== MMV1081413 versus untreated P. falciparum 3D7-infected red blood cells: metabolite changes ==

Purified P. falciparum 3D7-infected human red blood cells were exposed for 2.5 hours to ten times the IC50 of MMV1081413 and compared with untreated cells. The compound was studied as a means of blocking the parasite's cytoplasmic isoleucyl-tRNA synthetase, an enzyme needed to charge tRNA for protein synthesis.

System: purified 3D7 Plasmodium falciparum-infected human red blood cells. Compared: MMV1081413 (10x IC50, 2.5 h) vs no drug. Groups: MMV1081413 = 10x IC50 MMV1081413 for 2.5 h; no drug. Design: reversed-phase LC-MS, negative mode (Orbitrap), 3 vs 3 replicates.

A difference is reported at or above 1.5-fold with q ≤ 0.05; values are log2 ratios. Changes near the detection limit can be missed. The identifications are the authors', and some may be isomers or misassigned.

Of 132 compounds compared, 11 were higher and 17 lower in “MMV1081413” than in “no drug”.

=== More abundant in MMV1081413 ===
{"molecule": "CDP", "log2 fold change": "+1.6", "replicates agreeing": "3/3"}
{"molecule": "Xanthurenic acid", "log2 fold change": "+1.4", "replicates agreeing": "3/3"}
{"molecule": "dCDP", "log2 fold change": "+1.2", "replicates agreeing": "3/3"}
{"molecule": "UDP", "log2 fold change": "+1.1", "replicates agreeing": "3/3"}
{"molecule": "dTMP", "log2 fold change": "+1.0", "replicates agreeing": "3/3"}
{"molecule": "dTDP", "log2 fold change": "+1.0", "replicates agreeing": "3/3"}
{"molecule": "dAMP", "log2 fold change": "+1.0", "replicates agreeing": "3/3"}
{"molecule": "GDP", "log2 fold change": "+0.8", "replicates agreeing": "3/3"}
{"molecule": "Pipecolic acid", "log2 fold change": "+0.8", "replicates agreeing": "3/3"}
{"molecule": "Sedoheptulose 1-phosphate or Sedoheptulose 7-phosphate", "log2 fold change": "+0.7", "replicates agreeing": "3/3"}
{"molecule": "Cytidine", "log2 fold change": "+0.6", "replicates agreeing": "3/3"}

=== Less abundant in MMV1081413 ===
{"metabolite": "PRPP", "log2 fold change": -1.7, "replicates agreeing": "3/3"}
{"metabolite": "Val-Asp-Pro-Val-Asn-Phe", "log2 fold change": -1.3, "replicates agreeing": "3/3"}
{"metabolite": "Ser-Asp", "log2 fold change": -1.2, "replicates agreeing": "3/3"}
{"metabolite": "Asp-Leu-His", "log2 fold change": -1.2, "replicates agreeing": "3/3"}
{"metabolite": "Pro-Glu-Glu-Lys", "log2 fold change": -1.2, "replicates agreeing": "3/3"}
{"metabolite": "N-Acetylornithine", "log2 fold change": -1.1, "replicates agreeing": "3/3"}
{"metabolite": "Pro-Glu-Glu", "log2 fold change": -1.1, "replicates agreeing": "3/3"}
{"metabolite": "Asp-Leu-Ser", "log2 fold change": -1.0, "replicates agreeing": "3/3"}
{"metabolite": "Pro-Val-Asn-Phe", "log2 fold change": -0.9, "replicates agreeing": "3/3"}
{"metabolite": "His-Val-Asp-Asp", "log2 fold change": -0.9, "replicates agreeing": "3/3"}
{"metabolite": "Val-Asp", "log2 fold change": -0.9, "replicates agreeing": "3/3"}
{"metabolite": "Pro-Glu", "log2 fold change": -0.8, "replicates agreeing": "3/3"}
{"metabolite": "2-Oxoglutaric acid", "log2 fold change": -0.8, "replicates agreeing": "3/3"}
{"metabolite": "Dihydroorotic acid", "log2 fold change": -0.7, "replicates agreeing": "3/3"}
{"metabolite": "N-Carbamoylaspartic acid", "log2 fold change": -0.7, "replicates agreeing": "3/3"}
{"metabolite": "Pro-Asp", "log2 fold change": -0.7, "replicates agreeing": "3/3"}
{"metabolite": "cAMP", "log2 fold change": -0.6, "replicates agreeing": "3/3"}

PRPP drops about 3.4-fold, and globin-derived peptides from hemoglobin digestion fall about twofold. Nucleotides such as CDP, dCDP, UDP, dTMP and dAMP rise, as does xanthurenic acid, a tryptophan-derived metabolite.